# Proximity-labelled neighbours of active ARL5A (Q70L) on mitochondria of human HEK293T cells versus BioID2 alone

ARL5A is a small GTPase of the ARF family that is recruited to the trans-Golgi network, where its GTP-bound form binds effectors such as the GARP tethering complex. To find more effectors, a GTP-locked ARL5A (Q70L) without its membrane-anchoring N-terminal helix was fused to the biotin ligase BioID2 and a TOM20 targeting sequence, which places it on the mitochondrial outer membrane. Cytosolic partners that bind the relocated bait get biotinylated and are then captured on NeutrAvidin beads. The comparison is against the same pull-down from cells expressing mitochondria-targeted BioID2 alone.

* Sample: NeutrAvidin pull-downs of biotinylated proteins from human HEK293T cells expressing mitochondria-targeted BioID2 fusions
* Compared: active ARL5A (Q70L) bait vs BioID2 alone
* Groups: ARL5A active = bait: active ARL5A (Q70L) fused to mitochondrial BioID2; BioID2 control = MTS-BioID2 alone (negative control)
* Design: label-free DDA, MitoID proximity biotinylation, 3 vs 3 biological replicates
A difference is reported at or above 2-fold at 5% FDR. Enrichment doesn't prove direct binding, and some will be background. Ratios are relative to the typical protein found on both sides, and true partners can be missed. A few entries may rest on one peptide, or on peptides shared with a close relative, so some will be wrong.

Of 1516 proteins compared, 34 were enriched.

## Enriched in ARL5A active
symbol,protein_name,factor,consistent_replicates,q
ARL5A,ADP-ribosylation factor-like protein 5A,720x,3/3,3e-08
ARMH3,Armadillo-like helical domain-containing protein 3,25x,3/3,0.0005
ARL5B,ADP-ribosylation factor-like protein 5B,7.5x,3/3,0.03
CLINT1,Clathrin interactor 1,6.5x,3/3,0.05
DIAPH3,Protein diaphanous homolog 3,5.4x,3/3,0.04
COMTD1,Catechol O-methyltransferase domain-containing protein 1,5.2x,3/3,0.02
TES,Testin,5.2x,3/3,0.02
ILKAP,Integrin-linked kinase-associated serine/threonine phosphatase 2C,4.9x,3/3,0.0005
VPS13C,Intermembrane lipid transfer protein VPS13C,4.8x,3/3,0.0003
MFF,Mitochondrial fission factor,3.8x,3/3,0.005
LZTS2,Leucine zipper putative tumor suppressor 2,3.8x,3/3,0.002
C15orf39,Uncharacterized protein C15orf39,3.6x,3/3,0.005
TRRAP,Transformation/transcription domain-associated protein,3.2x,3/3,0.002
G3BP1,Ras GTPase-activating protein-binding protein 1,3.1x,3/3,0.05
BAG6,Large proline-rich protein BAG6,2.9x,3/3,0.006
EXO1,Exonuclease 1,2.9x,3/3,0.03
SPDL1,Protein Spindly,2.8x,3/3,0.02
GNAS,Guanine nucleotide-binding protein G(s) subunit alpha isoforms XLas,2.8x,3/3,0.03
WDR48,WD repeat-containing protein 48,2.7x,3/3,0.01
OCIAD1,OCIA domain-containing protein 1,2.7x,3/3,0.04
TDRKH,Tudor and KH domain-containing protein,2.6x,3/3,0.02
RFC5,Replication factor C subunit 5,2.5x,3/3,0.01
FKBP8,Peptidyl-prolyl cis-trans isomerase FKBP8,2.5x,3/3,0.009
CHERP,Calcium homeostasis endoplasmic reticulum protein,2.5x,3/3,0.04
TMEM143,Transmembrane protein 143,2.4x,3/3,0.05
DVL3,Segment polarity protein dishevelled homolog DVL-3,2.4x,3/3,0.03
MYO19,Unconventional myosin-XIX,2.4x,3/3,0.04
HK1,Hexokinase-1,2.4x,3/3,0.002
AHNAK,Neuroblast differentiation-associated protein AHNAK,2.3x,3/3,0.03
ELAC2,Zinc phosphodiesterase ELAC protein 2,2.3x,3/3,0.04
ZC3HAV1,Zinc finger CCCH-type antiviral protein 1,2.1x,3/3,0.007
CFL1,Cofilin-1,2x,3/3,0.007

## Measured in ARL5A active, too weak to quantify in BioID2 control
gene_name,protein_name,replicates_detected
GDAP1,Ganglioside-induced differentiation-associated protein 1,3/3
KCMF1,E3 ubiquitin-protein ligase KCMF1,3/3

After the bait itself, ARMH3 (C10orf76) is the most strongly enriched protein, fitting its role as an effector that binds active ARL5 and regulates PI4KB at the trans-Golgi network. Several other hits, such as MFF, FKBP8, MYO19 and GDAP1, sit on the mitochondrial outer membrane and probably reflect where the bait was placed, not binding to ARL5A. Proteins such as ILKAP, MFF, FKBP8 and WDR48 are also enriched with the GDP-locked bait, so they are unlikely to depend on the nucleotide state.